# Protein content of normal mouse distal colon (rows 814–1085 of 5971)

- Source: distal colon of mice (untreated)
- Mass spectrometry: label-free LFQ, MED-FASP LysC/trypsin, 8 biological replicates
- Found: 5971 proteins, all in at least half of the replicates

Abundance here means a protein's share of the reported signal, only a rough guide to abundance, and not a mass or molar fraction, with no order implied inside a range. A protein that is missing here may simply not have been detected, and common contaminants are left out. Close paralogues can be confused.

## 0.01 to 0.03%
Aacs (Acetoacetyl-CoA synthetase); Abcc3 (ATP-binding cassette sub-family C member 3); Abcd3 (ATP-binding cassette sub-family D member 3); Abce1 (ATP-binding cassette sub-family E member 1); Acad11 (Acyl-CoA dehydrogenase family member 11); Acad9 (Complex I assembly factor ACAD9, mitochondrial); Acbd3 (Golgi resident protein GCP60); Acot7 (Cytosolic acyl coenzyme A thioester hydrolase).
Acox1 (Peroxisomal acyl-coenzyme A oxidase 1); Acsl3 (Fatty acid CoA ligase Acsl3); Acss1 (Acetyl-coenzyme A synthetase 2-like, mitochondrial); Acss2 (Acetyl-coenzyme A synthetase, cytoplasmic); Add1 (Alpha-adducin); Afg3l2 (Mitochondrial inner membrane m-AAA protease component AFG3L2); Akr1b8 (Aldose reductase-related protein 2); Akr1c14 (3-alpha-hydroxysteroid dehydrogenase type 1).
Akr7a2 (Aflatoxin B1 aldehyde reductase member 2); Alad (Delta-aminolevulinic acid dehydratase); Aldh16a1 (Aldehyde dehydrogenase family 16 member A1); Aldh18a1 (Delta-1-pyrroline-5-carboxylate synthase); Aldh3a2 (Aldehyde dehydrogenase family 3 member A2); Aldh6a1 (Methylmalonate-semialdehyde/malonate-semialdehyde dehydrogenase [acylating], mitochondrial); Aldh9a1 (4-trimethylaminobutyraldehyde dehydrogenase); Alyref/Alyref2 (THO complex subunit 4).
Aoc1 (Diamine oxidase [copper-containing]); Ap1m2 (AP-1 complex subunit mu-2); Ap2m1 (AP-2 complex subunit mu); Apaf1 (Apoptotic protease-activating factor 1); Apex1 (DNA repair nuclease/redox regulator APEX1); Apoa1 (Apolipoprotein A-I); Appl2 (DCC-interacting protein 13-beta); Aprt (Adenine phosphoribosyltransferase).
Arl1 (ADP-ribosylation factor-like protein 1); Arpc3 (Actin-related protein 2/3 complex subunit 3); Arpc5 (Actin-related protein 2/3 complex subunit 5); Asl (Argininosuccinate lyase); Atl3 (Atlastin-3); Atp5f1d (ATP synthase F(1) complex subunit delta, mitochondrial); Atp5f1e (ATP synthase F(1) complex subunit epsilon, mitochondrial); Atp5if1 (ATPase inhibitor, mitochondrial).
B3galt5 (Beta-1,3-galactosyltransferase 5); Bag6 (Large proline-rich protein BAG6); Bcat2 (Branched-chain-amino-acid aminotransferase, mitochondrial); Btf3 (Transcription factor BTF3); Bzw1 (eIF5-mimic protein 2); Calu (Calumenin); Camk2d (Calcium/calmodulin-dependent protein kinase type II subunit delta); Capn13 (Calpain-13).
Capns1 (Calpain small subunit 1); Caprin1 (Caprin-1); Capza2 (F-actin-capping protein subunit alpha-2); Casp1 (Caspase-1); Cat (Catalase); Cavin2 (Caveolae-associated protein 2); Cd2ap (CD2-associated protein); Ces1d (Carboxylesterase 1D).
Chchd3 (MICOS complex subunit Mic19); Chmp4b (Charged multivesicular body protein 4b); Cisd1 (CDGSH iron-sulfur domain-containing protein 1); Cldn3 (Claudin-3); Clta (Clathrin light chain A); Cnbp (CCHC-type zinc finger nucleic acid binding protein); Col12a1 (Collagen alpha-1(XII) chain); Coro1a (Coronin-1A).
Cox6a1 (Cytochrome c oxidase subunit 6A1, mitochondrial); Cpsf6 (Cleavage and polyadenylation specificity factor subunit 6); Crk (Adapter molecule crk); Ctbp2 (C-terminal-binding protein 2); Cth (Cystathionine gamma-lyase); Cyb5a (Cytochrome b5); Cyb5b (Cytochrome b5 type B); Dbi (Acyl-CoA-binding protein).
Ddx17 (Probable ATP-dependent RNA helicase DDX17); Ddx21 (Nucleolar RNA helicase 2); Ddx6 (Probable ATP-dependent RNA helicase DDX6); Diaph1 (Protein diaphanous homolog 1); Dync1i2 (Cytoplasmic dynein 1 intermediate chain 2); Dynll1 (Dynein light chain 1, cytoplasmic); Ecpas (Proteasome adapter and scaffold protein ECM29); Eea1 (Early endosome antigen 1).
Ehd1 (EH domain-containing protein 1); Ehd4 (EH domain-containing protein 4); Ehhadh (Peroxisomal bifunctional enzyme); Eif2s2 (Eukaryotic translation initiation factor 2 subunit 2); Eif3d (Eukaryotic translation initiation factor 3 subunit D); Eif4b (Eukaryotic translation initiation factor 4B); Emc1 (ER membrane protein complex subunit 1); Eml2 (Echinoderm microtubule-associated protein-like 2).
Entpd5 (Ectonucleoside triphosphate diphosphohydrolase 5); Epb41l2 (Band 4.1-like protein 2); Epb41l3 (Band 4.1-like protein 3); Erap1 (Endoplasmic reticulum aminopeptidase 1); Erlin2 (Erlin-2); Esrp1 (Epithelial splicing regulatory protein 1); Esyt2 (Extended synaptotagmin-2); Etf1 (Eukaryotic peptide chain release factor subunit 1).
Etfdh (Electron transfer flavoprotein-ubiquinone oxidoreductase, mitochondrial); Fabp4 (Fatty acid-binding protein, adipocyte); Faf2 (FAS-associated factor 2); Fam162a (Protein FAM162A); Fam234a (Protein FAM234A); Fam98c (Family with sequence similarity 98, member C); Farsb (Phenylalanine--tRNA ligase beta subunit); Fcsk (L-fucose kinase).
Fermt2 (Fermitin family homolog 2); Fth1 (Ferritin heavy chain); Fubp1 (Far upstream element-binding protein 1); Gart (Trifunctional purine biosynthetic protein adenosine-3); Gcdh (Glutaryl-CoA dehydrogenase, mitochondrial); Gfus (GDP-L-fucose synthase); Glg1 (Golgi apparatus protein 1); Glod4 (Glyoxalase domain-containing protein 4).
Gstm3 (Glutathione S-transferase Mu 3); Gstt1 (Glutathione S-transferase theta-1); Gstt3 (Glutathione S-transferase theta-3); H2-Ab1 (H-2 class II histocompatibility antigen, A beta chain); Hnrnpll (Heterogeneous nuclear ribonucleoprotein L-like); Hpcal1 (Hippocalcin-like protein 1); Hprt1 (Hypoxanthine-guanine phosphoribosyltransferase); Hsd17b11 (Estradiol 17-beta-dehydrogenase 11).
Hsd17b4 (Peroxisomal multifunctional enzyme type 2); Hsph1 (Heat shock protein 105 kDa); Ilk (Scaffold protein ILK); Impa1 (Inositol monophosphatase 1); Ipo5 (Importin-5); Itpr3 (Inositol 1,4,5-trisphosphate-gated calcium channel ITPR3); Ivd (Isovaleryl-CoA dehydrogenase, mitochondrial); Khdrbs1 (KH domain-containing, RNA-binding, signal transduction-associated protein 1).
Lama5 (Laminin subunit alpha-5); Lamb1 (Laminin subunit beta-1); Lamb2 (Laminin subunit beta-2); Lars1 (Leucine--tRNA ligase, cytoplasmic); Lbr (Delta(14)-sterol reductase LBR); Llgl2 (LLGL scribble cell polarity complex component 2); Lman1 (Protein ERGIC-53); Lman2 (Vesicular integral-membrane protein VIP36).
Lmnb2 (Lamin-B2); Lrrc47 (Leucine-rich repeat-containing protein 47); Ltbp4 (Latent-transforming growth factor beta-binding protein 4); Man2a1 (Alpha-mannosidase 2); Manf (Mesencephalic astrocyte-derived neurotrophic factor); Mapre1 (Microtubule-associated protein RP/EB family member 1); Marcks (Myristoylated alanine-rich C-kinase substrate); Mat2a (S-adenosylmethionine synthase isoform type-2).
Mcm7 (DNA replication licensing factor MCM7); Mia3 (Transport and Golgi organization protein 1 homolog); Mif (Macrophage migration inhibitory factor); Mlec (Malectin); Mri1 (Methylthioribose-1-phosphate isomerase); Mta2 (Metastasis-associated protein MTA2); Mtx2 (Metaxin-2); Myo5b (Unconventional myosin-Vb).
Naca (Nascent polypeptide-associated complex subunit alpha, muscle-specific form); Nadk2 (NAD kinase 2, mitochondrial); Naga (Alpha-N-acetylgalactosaminidase); Naprt (Nicotinate phosphoribosyltransferase); Nckap1 (Nck-associated protein 1); Ncstn (Nicastrin); Ndrg1 (Protein NDRG1); Ndufa2 (NADH dehydrogenase [ubiquinone] 1 alpha subcomplex subunit 2).
Ndufa7 (NADH dehydrogenase [ubiquinone] 1 alpha subcomplex subunit 7); Ndufa8 (NADH dehydrogenase [ubiquinone] 1 alpha subcomplex subunit 8); Ndufb10 (NADH dehydrogenase [ubiquinone] 1 beta subcomplex subunit 10); Ndufb7 (NADH dehydrogenase [ubiquinone] 1 beta subcomplex subunit 7); Ndufs8 (NADH dehydrogenase [ubiquinone] iron-sulfur protein 8, mitochondrial); Niban2 (Protein Niban 2); Nid1 (Nidogen-1); Nipsnap1 (Protein NipSnap homolog 1).
Nipsnap2 (Protein NipSnap homolog 2); Nlrx1 (NLR family member X1); Nomo1 (BOS complex subunit NOMO1); Nop56 (Nucleolar protein 56); Nop58 (Nucleolar protein 58); Nsfl1c (NSFL1 cofactor p47); Nup155 (Nuclear pore complex protein Nup155); Ociad2 (OCIA domain-containing protein 2).
Ola1 (Obg-like ATPase 1); Opa1 (Dynamin-like GTPase OPA1, mitochondrial); Oplah (5-oxoprolinase); Papss1 (Bifunctional 3'-phosphoadenosine 5'-phosphosulfate synthase 1); Pdhb (Pyruvate dehydrogenase E1 component subunit beta, mitochondrial); Pdlim3 (PDZ and LIM domain protein 3); Pepd (Xaa-Pro dipeptidase); Pfas (Phosphoribosylformylglycinamidine synthase).
Pigr (Polymeric immunoglobulin receptor); Plac8 (Placenta-specific gene 8 protein); Plp2 (Proteolipid protein 2); Ppa2 (Inorganic pyrophosphatase 2, mitochondrial); Ppid (Peptidyl-prolyl cis-trans isomerase D); Ppp1r12a (Protein phosphatase 1 regulatory subunit 12A); Prkcd (Protein kinase C delta type); Prrc1 (Protein PRRC1).
Psma5 (Proteasome subunit alpha type-5); Psmb2 (Proteasome subunit beta type-2); Psmb3 (Proteasome subunit beta type-3); Psmb6 (Proteasome subunit beta type-6); Psmc3 (26S proteasome regulatory subunit 6A); Psmc4 (26S proteasome regulatory subunit 6B); Psmd12 (26S proteasome non-ATPase regulatory subunit 12); Psmd6 (26S proteasome non-ATPase regulatory subunit 6).
Psmd7 (26S proteasome non-ATPase regulatory subunit 7); Ptbp3 (Polypyrimidine tract-binding protein 3); Ptgfrn (Prostaglandin F2 receptor negative regulator); Ptgr3 (Prostaglandin reductase-3); Pura (Transcriptional activator protein Pur-alpha); Qdpr (Dihydropteridine reductase); Rab10 (Ras-related protein Rab-10); Rabac1 (Prenylated Rab acceptor protein 1).
Raly (RNA-binding protein Raly); Ranbp2 (E3 SUMO-protein ligase RanBP2); Rbm39 (RNA-binding protein 39); Reep5 (Receptor expression-enhancing protein 5); Rnf213 (E3 ubiquitin-protein ligase RNF213); Rpl22 (Large ribosomal subunit protein eL22); Rpl30 (Large ribosomal subunit protein eL30); Rpl36 (Large ribosomal subunit protein eL36).
Rps24 (Small ribosomal subunit protein eS24); Rps27l (Small ribosomal subunit protein eS27-like); Ruvbl1 (RuvB-like 1); Ruvbl2 (RuvB-like 2); S100a10 (Protein S100-A10); S100a11 (Protein S100-A11); Scamp2 (Secretory carrier-associated membrane protein 2); Scfd1 (Sec1 family domain-containing protein 1).
Sdhc (Succinate dehydrogenase cytochrome b560 subunit, mitochondrial); Sec23a (Protein transport protein Sec23A); Sec24c (SEC24 homolog C, COPII coat complex component); Sec61b (Protein transport protein Sec61 subunit beta); Septin2 (Septin-2); Septin7 (Septin-7); Septin9 (Septin-9); Sf3b2 (Splicing factor 3B subunit 2).
Sfxn1 (Sideroflexin-1); Sfxn3 (Sideroflexin-3); Shmt1 (Serine hydroxymethyltransferase, cytosolic); Slc25a10 (Mitochondrial dicarboxylate carrier); Slc25a35 (Solute carrier family 25 member 35); Slc25a4 (ADP/ATP translocase 1); Slc26a3 (Chloride anion exchanger); Slc3a2 (Amino acid transporter heavy chain SLC3A2).
Smtn (Smoothelin); Snx2 (Sorting nexin-2); Sord (Sorbitol dehydrogenase); Srrt (Serrate RNA effector molecule homolog); Srsf6 (Serine/arginine-rich splicing factor 6); Srsf7 (Serine/arginine-rich splicing factor 7); Ssr1 (Translocon-associated protein subunit alpha); Stard10 (START domain-containing protein 10).
Sult1d1 (Sulfotransferase 1 family member D1); Syncrip (Heterogeneous nuclear ribonucleoprotein Q); Syne2 (Nesprin-2); Tecr (Very-long-chain enoyl-CoA reductase); Tep1 (Telomerase protein component 1); Tgfbi (Transforming growth factor-beta-induced protein ig-h3); Tjp3 (Tight junction protein ZO-3); Tmed2 (Transmembrane emp24 domain-containing protein 2).
Tmt1a (Methyltransferase like 7A1); Tmt1b (Thiol S-methyltransferase TMT1B); Tnpo1 (Transportin-1); Top2b (DNA topoisomerase 2-beta); Tpp2 (Tripeptidyl-peptidase 2); Tpt1 (Translationally-controlled tumor protein); Tsn (Translin); Tstd1 (Thiosulfate sulfurtransferase (rhodanese)-like domain containing 1).
Uap1 (UDP-N-acetylhexosamine pyrophosphorylase); Ube2d3 (Ubiquitin-conjugating enzyme E2 D3); Ube2l3 (Ubiquitin-conjugating enzyme E2 L3); Ubqln1 (Ubiquilin-1); Usp9x (Ubiquitin carboxyl-terminal hydrolase 9X); Vasp (Vasodilator-stimulated phosphoprotein); Vps13c (Intermembrane lipid transfer protein VPS13C); Zzef1 (Zinc finger ZZ-type and EF-hand domain-containing protein 1).